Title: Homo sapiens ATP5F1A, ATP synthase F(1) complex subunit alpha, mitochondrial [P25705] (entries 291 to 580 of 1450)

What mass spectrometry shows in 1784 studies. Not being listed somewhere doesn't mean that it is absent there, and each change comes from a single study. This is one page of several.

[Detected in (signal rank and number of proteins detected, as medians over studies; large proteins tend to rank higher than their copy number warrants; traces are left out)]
293T cells — rank 54 of 5400 (2 studies, 40 to 68)
92-1 cells — rank 40 of 2900 (1 study)
HPB-ALL cells — rank 42 of 3200 (1 study)
PEER cells — rank 43 of 3400 (1 study)
1411H cells — rank 34 of 2100 (1 study)
HUVEC — rank 58 of 6000 (7 studies, 39 to 78)
gingival fibroblasts (Homo sapiens with Human alphaherpesvirus 1) — rank 54 of 5200 (1 study)
gastric tumor tissue — rank 29 of 1500 (1 study)
MM6 cells — rank 58 of 5900 (1 study)
CD3+ T cells — rank 42 of 3100 (1 study)
MDA-MB-415 cells — rank 48 of 4000 (1 study)
cancer cell lines — rank 63 of 6900 (2 studies, 44 to 82)
olfactory neuroepithelial cells — rank 41 of 2900 (1 study)
DKFZ-BT40 cells — rank 57 of 5600 (1 study)
Ewing sarcoma cells — rank 65 of 7300 (1 study)
NCI-H23 cells — rank 56 of 5400 (2 studies, 5 to 110)
SH-SY5Y cells — rank 64 of 7100 (16 studies, middle half 57 to 110)
spinal cord — rank 22 of 820 (1 study)
terminal ileum — rank 30 of 1500 (1 study)
H9 embryonic stem cells — rank 52 of 4600 (1 study)
low-grade serous ovarian carcinoma cell lines — rank 57 of 5500 (1 study)
colorectal tumor — rank 49 of 4000 (5 studies, 29 to 91)
lentoid bodies — rank 72 of 8700 (1 study)
Huh7 cells — rank 64 of 6900 (13 studies, middle half 37 to 67)
T-REx-293 cells — rank 65 of 7100 (2 studies, 51 to 79)
OCI-Ly1 cells — rank 69 of 7900 (1 study)
glioblastoma stem cells — rank 42 of 2900 (2 studies, 23 to 61)
MCF7 and T47D cells — rank 67 of 7400 (1 study)
THP-1 cells (Homo sapiens with Mycobacterium marinum) — rank 43 of 3100 (1 study)
hESC-derived organoids — rank 66 of 7200 (1 study)
NUGC cells — rank 37 of 2200 (1 study)
OVCAR-3 cells — rank 67 of 7300 (3 studies, 31 to 120)
organotypic epidermis — rank 64 of 6700 (1 study)
osteosarcoma cells — rank 66 of 7100 (1 study)
trophectoderm stem cells — rank 43 of 3000 (1 study)
muscle-tendon tissue — rank 43 of 3000 (1 study)
hepatic stellate cells — rank 63 of 6400 (1 study)
IMR-90 cells — rank 68 of 7500 (1 study)
HFFF2 cells (Homo sapiens with Human betaherpesvirus 5) — rank 65 of 6800 (1 study)
conventional CD4+ T cells — rank 43 of 3000 (1 study)
hTERT-BJ-5ta fibroblasts — rank 38 of 2300 (1 study)
MUTZ-3 cells — rank 51 of 4200 (1 study)
MV4-11 cells — rank 63 of 6300 (6 studies, 42 to 460)
HBEC3-KT cells — rank 54 of 4600 (1 study)
HEK293 Flp-In cells — rank 73 of 8400 (1 study)
colon organoids — rank 46 of 3300 (3 studies, 36 to 150)
HCT116 cells — rank 57 of 5100 (34 studies, middle half 48 to 75)
cerebellar cortex — rank 27 of 1100 (2 studies, 26 to 28)
midbrain organoids — rank 53 of 4400 (2 studies, 28 to 78)
lung alveoli — rank 33 of 1700 (1 study)
C1R cells — rank 38 of 2200 (1 study)
intervertebral disc (Homo sapiens with Mycobacterium tuberculosis) — rank 30 of 1400 (1 study)
honeycomb cyst airway — rank 48 of 3500 (1 study)
451Lu cells — rank 51 of 4000 (1 study)
HAP1 cells — rank 68 of 7000 (12 studies, middle half 44 to 94)
MIA PaCa-2 cells — rank 58 of 5100 (13 studies, middle half 47 to 76)
CCRF-CEM cells — rank 49 of 3600 (1 study)
iPSC-derived neuronal cells — rank 71 of 7600 (1 study)
retina — rank 52 of 4100 (2 studies, 19 to 85)
Mono-Mac-6 cells — rank 63 of 6000 (1 study)
SW1710 cells — rank 41 of 2500 (1 study)
colon mucosa — rank 50 of 3700 (4 studies, 36 to 75)
IGROV1 cells — rank 59 of 5200 (1 study)
SCC-25 cells — rank 47 of 3300 (1 study)
skin dermal-epidermal junction — rank 25 of 920 (1 study)
type 2 skeletal muscle fibers — rank 36 of 1900 (1 study)
bone marrow mesenchymal stromal cells — rank 58 of 4800 (2 studies, 38 to 77)
iPS cells — rank 48 of 3400 (5 studies, 33 to 180)
renal proximal tubular epithelial cells — rank 72 of 7500 (1 study)
A549 cells (Homo sapiens with Influenza A virus) — rank 70 of 7100 (4 studies, 28 to 120)
JHOC-5 cells — rank 69 of 6900 (2 studies, 63 to 75)
SU.86.86 cells — rank 75 of 7900 (1 study)
P12-ICHIKAWA cells — rank 49 of 3300 (1 study)
Ramos cells — rank 57 of 4500 (5 studies, 21 to 160)
lung endothelial cells — rank 79 of 8500 (1 study)
HUVEC-CS cells — rank 66 of 5900 (1 study)
colon — rank 51 of 3500 (10 studies, middle half 24 to 62)
esophageal epithelium — rank 43 of 2500 (1 study)
cardiac endothelial cells — rank 79 of 8400 (1 study)
Hep3B2.1-7 cells — rank 70 of 6600 (1 study)
regulatory T cells — rank 48 of 3100 (1 study)
bone marrow reticulocytes — rank 36 of 1700 (1 study)
proximal colon — rank 34 of 1600 (1 study)
placental villi (Homo sapiens with Zika virus) — rank 49 of 3200 (1 study)
SK-MEL-2 cells — rank 70 of 6600 (1 study)
SK-N-SH cells (Homo sapiens with Severe acute respiratory syndrome coronavirus 2) — rank 59 of 4600 (1 study)
HSB-2 cells — rank 50 of 3300 (1 study)
brain endothelial cells — rank 80 of 8500 (1 study)
EA.hy926 cells — rank 77 of 7900 (2 studies, 72 to 82)
pancreatic tumor epithelium — rank 49 of 3200 (1 study)
NB1 cells — rank 80 of 8300 (2 studies, 76 to 83)
brain organoids (Homo sapiens with Oropouche virus) — rank 63 of 5200 (1 study)
Caco-2 cells (Homo sapiens with Severe acute respiratory syndrome coronavirus 2) — rank 62 of 5100 (4 studies, 44 to 65)
embryonic stem cells — rank 74 of 7100 (6 studies, 23 to 1400)
high-grade glioma — rank 52 of 3500 (2 studies, 50 to 53)
MOLM-13 cells — rank 61 of 4800 (4 studies, 20 to 120)
skin-derived mast cells — rank 56 of 4100 (1 study)
Caco-2 cells — rank 59 of 4500 (7 studies, 29 to 1000)
SKM-1 cells — rank 68 of 6000 (1 study)
liver endothelial cells — rank 81 of 8400 (1 study)
HMy2.C1R cells — rank 78 of 7700 (1 study)
hCMEC/D3 cells — rank 66 of 5500 (2 studies, 24 to 110)
gastric tumor tissue immune cells — rank 36 of 1600 (1 study)
stem cell-derived islets — rank 61 of 4700 (1 study)
pluripotent stem cells — rank 67 of 5600 (1 study)
HL-60 cells — rank 55 of 3800 (5 studies, 22 to 100)
anterior lens capsule — rank 66 of 5500 (1 study)
aortic smooth muscle cells — rank 65 of 5300 (1 study)
small airway — rank 46 of 2600 (1 study)
HEK293 cells — rank 66 of 5400 (53 studies, middle half 43 to 120)
induced regulatory T cells — rank 53 of 3500 (1 study)
melanoma — rank 77 of 7300 (3 studies, 60 to 660)
renal proximal tubular epithelial cells (Homo sapiens with BK polyomavirus) — rank 78 of 7500 (1 study)
kidney endothelial cells — rank 83 of 8500 (1 study)
KG-1 cells — rank 70 of 6000 (1 study)
chorionic villi — rank 30 of 1100 (2 studies, 28 to 33)
A549-hACE2 cells — rank 74 of 6700 (1 study)
prostate tumor xenograft — rank 35 of 1500 (1 study)
ovarian carcinoma — rank 60 of 4400 (1 study)
giant cell tumor of bone cells — rank 76 of 7000 (1 study)
SNU-C5 cells (Homo sapiens with Escherichia coli) — rank 87 of 9100 (1 study)
skeletal muscle — rank 42 of 2100 (17 studies, middle half 36 to 49)
aortic endothelial cells — rank 72 of 6100 (2 studies, 70 to 73)
bone marrow mesenchymal stem cells — rank 58 of 4000 (3 studies, 39 to 96)
Merkel cell carcinoma xenograft tumor (Homo sapiens with Mus musculus) — rank 95 of 11000 (1 study)
A375 cells — rank 69 of 5600 (16 studies, middle half 48 to 99)
A549 cells (Homo sapiens with Human adenovirus C serotype 5) — rank 69 of 5600 (1 study)
thymus — rank 51 of 3100 (1 study)
SK-OV-3 cells — rank 54 of 3400 (6 studies, 37 to 110)
CuFi-5 cells — rank 56 of 3700 (1 study)
NCI-H838 cells — rank 52 of 3100 (1 study)
PC-3 cells — rank 71 of 5800 (10 studies, middle half 60 to 110)
breast lobules — rank 28 of 900 (1 study)
ChiPS4 cells — rank 58 of 3900 (1 study)
Calu-3 cells (Homo sapiens with Severe acute respiratory syndrome coronavirus 2) — rank 80 of 7400 (4 studies, 43 to 120)
dermal microvascular endothelial cells — rank 76 of 6700 (2 studies, 69 to 84)
THP-1 macrophages — rank 53 of 3200 (11 studies, middle half 43 to 72)
HEK293A cells — rank 62 of 4400 (1 study)
bone marrow stromal stem cells — rank 57 of 3700 (1 study)
epidermal keratinocytes — rank 51 of 2900 (3 studies, 38 to 89)
UT-7 cells — rank 72 of 5900 (1 study)
SiHa cells (Homo sapiens with Human papillomavirus type 16) — rank 59 of 3900 (1 study)
meningioma — rank 31 of 1100 (3 studies, 21 to 52)
iPSC-derived myoblasts — rank 72 of 5700 (1 study)
Patu-T cells — rank 50 of 2800 (1 study)
SNU-C5 cells — rank 85 of 8000 (1 study)
U-87 MG cells — rank 68 of 5200 (4 studies, 31 to 160)
osteoblasts — rank 81 of 7100 (1 study)
brain parenchyma — rank 23 of 570 (1 study)
K562 cells — rank 74 of 5800 (23 studies, middle half 40 to 120)
Ishikawa cells — rank 71 of 5400 (2 studies, 25 to 120)
activated CD4+ T cells — rank 57 of 3400 (1 study)
cerebellar white matter — rank 29 of 890 (1 study)
monocyte-derived macrophages — rank 57 of 3400 (11 studies, middle half 38 to 80)
CaOV3 cells — rank 69 of 5000 (1 study)
neural progenitor cells — rank 74 of 5700 (5 studies, 39 to 160)
THP-1 macrophages (Homo sapiens with Vaccinia virus) — rank 83 of 7200 (1 study)
HEK293T cells — rank 70 of 5100 (48 studies, middle half 45 to 110)
MOLT-16 cells — rank 57 of 3400 (1 study)
NB4 cells — rank 69 of 4900 (2 studies, 64 to 74)
distal colon — rank 39 of 1600 (1 study)
placental villi — rank 56 of 3200 (1 study)
lung airway cells — rank 38 of 1500 (1 study)
iPSC-derived endothelial cells — rank 81 of 6700 (1 study)
MCF7 cells — rank 62 of 4000 (38 studies, middle half 42 to 94)
epithelial cells — rank 53 of 2900 (1 study)
HD-MB03 cells — rank 66 of 4300 (2 studies, 63 to 68)
Jurkat cells — rank 70 of 5000 (20 studies, middle half 53 to 120)
A375R cells — rank 75 of 5600 (1 study)
adipocytes — rank 61 of 3700 (2 studies, 9 to 110)
A549-hACE2 cells (Homo sapiens with Severe acute respiratory syndrome coronavirus 2) — rank 82 of 6700 (1 study)
fibroblasts (Homo sapiens with Human betaherpesvirus 5) — rank 83 of 6900 (1 study)
MDA-MB-468 cells — rank 75 of 5600 (5 studies, 49 to 250)
C3A cells — rank 59 of 3400 (1 study)
cholangiocytes — rank 87 of 7500 (1 study)
monocyte-derived mature dendritic cells (Homo sapiens with Human alphaherpesvirus 1) — rank 63 of 3900 (1 study)
intrahepatic cholangiocarcinoma cell lines — rank 52 of 2700 (1 study)
DU145 cells — rank 80 of 6200 (2 studies, 69 to 90)
WPMY-1 cells — rank 56 of 3100 (1 study)
monocyte-derived mature dendritic cells (Homo sapiens with Human alphaherpesvirus 2) — rank 63 of 3900 (1 study)
imBMEP-A cells — rank 60 of 3500 (1 study)
NCI-H2030 cells — rank 76 of 5600 (2 studies, 58 to 94)
neural retina — rank 29 of 810 (1 study)
glioblastoma — rank 58 of 3200 (7 studies, 16 to 99)
BT-549 cells — rank 78 of 5900 (4 studies, 47 to 97)
coronary artery endothelial cells — rank 64 of 3900 (4 studies, 39 to 95)
AC16 cells — rank 82 of 6500 (2 studies, 69 to 96)
cervical squamous cell carcinoma cells — rank 82 of 6300 (1 study)
RMG-1 cells — rank 52 of 2500 (1 study)
OSU-CLL cells — rank 30 of 840 (1 study)
epithelium overlying fibroblastic foci — rank 52 of 2500 (1 study)
mesenchymal stem cells — rank 72 of 4800 (4 studies, 23 to 140)
monocyte-derived mature dendritic cells — rank 65 of 3900 (1 study)
AMO-1 cells — rank 66 of 3900 (2 studies, 62 to 69)
SCC13 cells — rank 69 of 4400 (1 study)
trophoblast stem cells — rank 76 of 5200 (2 studies, 44 to 110)
LM3 cells — rank 76 of 5300 (1 study)
embryoid bodies — rank 89 of 7200 (1 study)
N/TERT keratinocytes — rank 72 of 4700 (1 study)
melanoma tumor — rank 55 of 2700 (1 study)
MFM223 and MDA-MB-231 cells — rank 88 of 6900 (1 study)
fibroblasts (Homo sapiens with human cytomegalovirus) — rank 86 of 6600 (1 study)
BJ-5ta cells — rank 85 of 6400 (1 study)
synovial membrane — rank 89 of 7000 (1 study)
GAMG cells — rank 90 of 7000 (2 studies, 87 to 92)
air-liquid interface bronchial epithelial cultures (Homo sapiens with Rhinovirus C) — rank 47 of 1900 (1 study)
bone marrow stromal cells — rank 57 of 2800 (2 studies, 32 to 82)
A549-ACE2 cells — rank 81 of 5700 (3 studies, 36 to 150)
dental pulp stem cells — rank 71 of 4400 (1 study)
intermediate monocytes — rank 69 of 4100 (1 study)
ARPE-19 cells — rank 88 of 6600 (2 studies, 55 to 120)
sperm — rank 55 of 2600 (9 studies, middle half 46 to 55)
glioma stem cells — rank 91 of 7000 (3 studies, 71 to 180)
iPSC-derived skeletal muscle cells — rank 37 of 1200 (1 study)
HEK293T cells (Homo sapiens with Human immunodeficiency virus 2) — rank 31 of 820 (1 study)
podocytes — rank 56 of 2700 (2 studies, 53 to 59)
BT40 cells — rank 74 of 4600 (1 study)
ERα-CALUX cells — rank 75 of 4700 (1 study)
CD8+ T cells — rank 50 of 2100 (5 studies, 31 to 110)
H441 cells — rank 95 of 7600 (3 studies, 53 to 110)
HFFF-TERT fibroblasts (Homo sapiens with human cytomegalovirus) — rank 83 of 5800 (1 study)
PL-21 cells — rank 83 of 5700 (1 study)
T cells — rank 67 of 3700 (7 studies, 34 to 110)
oral squamous cell carcinoma — rank 74 of 4600 (1 study)
UMRC-2 cells — rank 54 of 2400 (1 study)
BJ fibroblasts — rank 55 of 2500 (1 study)
exocrine pancreas — rank 84 of 5800 (2 studies, 29 to 140)
iPSC-derived cortical neurons — rank 82 of 5500 (2 studies, 33 to 130)
SK-MEL-239 cells — rank 76 of 4700 (1 study)
vertebra — rank 84 of 5700 (1 study)
keratinocytes — rank 71 of 4100 (6 studies, 39 to 94)
MelJuSo cells — rank 79 of 5000 (2 studies, 60 to 98)
blood outgrowth endothelial cells — rank 100 of 8300 (1 study)
SW48 cells — rank 65 of 3400 (1 study)
OE19 cells — rank 64 of 3200 (1 study)
colon cancer cells — rank 88 of 6100 (1 study)
LX-2 cells — rank 96 of 7300 (2 studies, 74 to 120)
Caki-1 cells — rank 53 of 2200 (3 studies, 43 to 130)
trigeminal ganglion — rank 54 of 2300 (1 study)
BE(2)-C cells — rank 84 of 5400 (2 studies, 42 to 120)
ALL-SIL cells — rank 65 of 3300 (1 study)
synovial fibroblasts — rank 53 of 2200 (3 studies, 51 to 310)
urothelial cells — rank 99 of 7500 (1 study)
SK-MEL-147 cells — rank 100 of 8000 (1 study)
U-937 cells — rank 80 of 4900 (7 studies, 30 to 670)
mature scar — rank 43 of 1400 (1 study)
neural stem cell spheroids — rank 59 of 2600 (1 study)
SW620 cells — rank 82 of 5000 (6 studies, 49 to 200)
SK-N-BE(2) cells — rank 93 of 6600 (2 studies, 74 to 110)
SK-N-BE(2) cells (Homo sapiens with Human alphaherpesvirus 3) — rank 86 of 5600 (1 study)
T24 cells — rank 76 of 4400 (4 studies, 38 to 370)
A549-ACE2 cells (Homo sapiens with Severe acute respiratory syndrome coronavirus 2) — rank 87 of 5700 (3 studies, 42 to 160)
NIH:OVCAR-3 cells — rank 81 of 4900 (1 study)
SU-DIPGXIII cells — rank 59 of 2600 (1 study)
mature monocyte-derived dendritic cells (Homo sapiens with human herpesvirus 1) — rank 71 of 3800 (1 study)
KURAMOCHI cells — rank 83 of 5100 (1 study)
SUM159PT cells — rank 87 of 5600 (6 studies, 24 to 210)
EGI-1 cells — rank 89 of 5800 (1 study)
OMM2.5 cells — rank 68 of 3400 (1 study)
thoracic aorta — rank 97 of 6800 (1 study)
HGEK-16 gingival keratinocytes (Homo sapiens with Aggregatibacter actinomycetemcomitans) — rank 68 of 3300 (1 study)
SW480 cells — rank 95 of 6500 (9 studies, middle half 87 to 110)
NCI-H1975 cells — rank 88 of 5500 (2 studies, 65 to 110)
BT-474 cells — rank 90 of 5800 (4 studies, 50 to 250)
liver sinusoidal endothelial cells — rank 98 of 6800 (1 study)
A549 cells — rank 93 of 6200 (33 studies, middle half 73 to 120)
dermal lymphatic endothelial cells — rank 81 of 4600 (1 study)
U2OS cells — rank 84 of 4800 (20 studies, middle half 63 to 110)
trophectoderm-like cells — rank 110 of 8600 (1 study)
KM12 cells — rank 90 of 5500 (2 studies, 46 to 130)
urothelial cells (Homo sapiens with BK polyomavirus) — rank 100 of 7500 (1 study)
skin organoid epidermis — rank 100 of 7100 (1 study)
NT2 cells — rank 95 of 6100 (2 studies, 65 to 120)
esophagus — rank 64 of 2800 (6 studies, 55 to 110)
HFE cells — rank 50 of 1700 (1 study)
cultured breast cell line — rank 100 of 6900 (1 study)
Hs 766T cells — rank 60 of 2400 (2 studies, 46 to 75)
dermal fibroblasts — rank 90 of 5300 (10 studies, middle half 62 to 120)
HEK293T cells (Homo sapiens with Human immunodeficiency virus 1) — rank 35 of 800 (1 study)
fibroblasts — rank 94 of 5700 (6 studies, 24 to 240)
MD55A3 cells — rank 110 of 7700 (1 study)
LS174T cells — rank 86 of 4700 (2 studies, 64 to 110)
monocytes — rank 68 of 2900 (4 studies, 18 to 140)
WI-38 cells — rank 63 of 2500 (1 study)
meninges — rank 66 of 2800 (2 studies, 18 to 110)
2102Ep cells — rank 71 of 3200 (1 study)
SET-2 cells — rank 97 of 5900 (1 study)
HSC-6 cells — rank 72 of 3200 (1 study)
skin fibroblasts — rank 78 of 3800 (9 studies, middle half 31 to 170)
testis — rank 79 of 3900 (2 studies, 25 to 130)